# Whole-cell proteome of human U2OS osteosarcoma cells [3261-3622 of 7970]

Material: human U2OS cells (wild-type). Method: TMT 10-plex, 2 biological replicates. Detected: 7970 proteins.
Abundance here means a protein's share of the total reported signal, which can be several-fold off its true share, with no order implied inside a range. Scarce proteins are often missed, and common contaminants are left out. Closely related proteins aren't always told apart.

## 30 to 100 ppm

ABHD11
ABHD12
ABHD6
ABRAXAS2
ACOX3
ACSS3
ADGRL2
AGFG1
AHDC1
AIFM2
AK6
AKAP17A
AKT3
ALDH16A1
ALDH5A1
ALG2
ALKBH1
ANAPC16
ANKRD52
AP3M1
APOL2
ARAF
ARG2
ARID4A
ARL1
ARMCX2
ARPC4
ASL
ASMTL
ATG16L1
ATG4B
ATG7
BAZ1A
BIRC2
BMI1
BOLA3
BRAP
BROX
BUD13
C1orf52
CADM1
CADM4
CAMK1D
CAP2
CASP7
CBX8
CCDC9B
CCNK
CD276
CDC34
CDC42EP1
CDCA8
CENPQ
CEP135
CHAC2
CHLSN
CHMP5
CHTF18
CLSPN
CMAS
CNNM3
CNNM4
COA3
COA6
COASY
COG1
COG2
COMMD1
COQ9
CRACR2A
CREBBP
CTH
CYB5R1
DCAF7
DCP1B
DCXR
DGLUCY
DHRS4/DHRS4L2
DIAPH3
DOCK10
DOCK6
DSCC1
DSN1
DUS3L
DYNLRB1
EHD2
EIF1AD
ELP6
EMC4
ENOPH1
EPB41
EPN1
ERCC1
ERGIC3
ERI1
ESS2
EXOC3
EXOSC4
EXTL3
EZHIP
FADS1
FAM111B
FBXO11
FDPS
FER
FKBP7
FOXK2
FSD1
FUT8
GALK1
GALNS
GAMT
GINS2
GLE1
GNA11
GNPAT
GNPNAT1
GOLM1
GPATCH1
GSDME
GSK3B
GTF2E1
GTF2H2C/GTF2H2
GYG1
H6PD
HDAC7
HGH1
HMCES
HSF1
HTT
HYPK
IFT74
IGF1R
IKBIP
IMPDH1
INTS10
INTS12
INTS8
ISOC2
ITGA2
ITSN1
JCAD
KANK2
KDSR
KIAA1143
KIF18B
KIRREL1
L3MBTL2
LACTB2
LAMA5
LARP4B
LEMD2
LENG8
LGALS3
LGMN
LHPP
LIAS
LIMCH1
LIMD1
LPCAT3
LRRN1
LSM12
LSM2
LSM8
LZIC
MAGEA1
MAN1B1
MARS2
MBD2
MED13
MELTF
METTL15
MIA2
MICAL2
MICALL2
MICOS13
MIER1
MKRN2
MLLT11
MMP2
MNAT1
MPHOSPH8
MRPL21
MRPL22
MRPL35
MRPL40
MRPL54
MRPS10
MRPS16
MRPS28
MRTFB
MSI2
MSTO1
MT2A/MT1G
MTFR1
MTHFSD
MTMR1
MYCBP2
MYO19
N4BP1
NCAPH2
NCK1
NDUFA6
NDUFB3
NDUFB6
NDUFS4
NDUFS6
NECTIN2
NEDD1
NEGR1
NOB1
NOM1
NOVA2
NR2C2
NUBP1
OCLN
ORC2
OSGEP
PAAF1
PAM16
PAPSS2
PBXIP1
PCDH11Y/PCDH11X
PDK2
PDXDC1
PELO
PEX14
PGM2L1
PHACTR4
PHF14
PHF5A
PLAUR
PM20D2
PMVK
PODXL
POLR2L
POLR3D
POLR3E
POMGNT2
PRKCD
PRPF18
PRPF40B
PRPS2
PTGFRN
PTGR2
PTGR3
PTP4A2
QPRT
RAB35
RAB5A
RAB5B
RAB6A
RABGAP1
RABL3
RAD51
RAMAC
RB1
RBM28
RBM34
RECQL4
REXO4
RNF216
RNF25
ROBO1
RPF2
RPIA
RPL35
RPS6KB1
RRM2B
RSBN1
RTCA
RTN1
RTN4IP1
SBF1
SCML2
SCO1
SDC4
SDCBP
SDE2
SEC11A
SEC24B
SEC24D
SEPTIN8
SETD1A
SHC1
SIPA1
SIRPA/SIRPB1
SLC16A1
SLC25A1
SLC25A11
SLC25A19
SLC27A2
SLC30A1
SLC39A14
SMCR8
SMN1
SMURF1
SPANXB1
SPART
SPATA20
SQLE
SRBD1
SRCAP
SRPK2
STK26
STRN4
STX8
SUN1
SUV39H1
SYF2
TAF2
TAF5
TAF6
TAF8
TBC1D9B
TDRKH
TEFM
TFAP4
TGFB1
TGOLN2
THNSL1
THYN1
TIMELESS
TIMM10
TIMM17B
TJAP1
TMEM126A
TNPO2
TOX4
TP53RK
TPP1
TRABD
TRAPPC4
TRIM24
TUBA3D/TUBA3C/TUBA3E
TUT1
TUT4
TXNRD2
UBE2Q1
UBE2V1
UBE3C
UBXN7
UNC13D
UQCC1
UQCRH
USP33
USP42
USP8
UXS1
VAMP2
VPS16
VPS35L
WDFY1
WDR6
XPR1
XYLB
ZFP91
ZNF451
ZNF516
ZNF532
ZNF687
ZNFX1